**PPP2R5A, Serine/threonine-protein phosphatase 2A 56 kDa regulatory subunit in Equus caballus [A0A3Q2IAE4]**

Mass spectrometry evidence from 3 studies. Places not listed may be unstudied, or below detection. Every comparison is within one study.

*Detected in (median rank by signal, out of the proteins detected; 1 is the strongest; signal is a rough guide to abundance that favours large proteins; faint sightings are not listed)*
- left ventricle; no. 2100 of 4500 (1 study)
- superficial digital flexor tendon; no. 2200 of 4600 (1 study)
- right atrium; no. 2200 of 4800 (1 study)
- right ventricle; no. 2300 of 4600 (1 study)
- deep digital flexor tendon; no. 2100 of 3900 (1 study)
- articular cartilage; no. 1900 of 3000 (1 study)
- left atrium; no. 2400 of 4500 (1 study)
- common digital extensor tendon; no. 2300 of 3800 (1 study)